RHTO_03865, Cytochrome P450, family 51 (Sterol 14-demethylase) in Rhodotorula toruloides

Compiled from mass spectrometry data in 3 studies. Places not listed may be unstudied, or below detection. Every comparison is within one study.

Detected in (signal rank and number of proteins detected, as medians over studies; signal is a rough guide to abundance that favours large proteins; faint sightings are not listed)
- cultured cells	#910 of 2800 (3 studies, 480 to 920)

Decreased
- Rhodotorula toruloides cells grown on xylose in batch bioreactors; 120 h stationary phase vs 48 h exponential phase: 3.1-fold (n=3)
- Rhodotorula toruloides cells grown on xylose in batch bioreactors; 168 h late stationary phase vs 48 h exponential phase: 2.9-fold (n=3)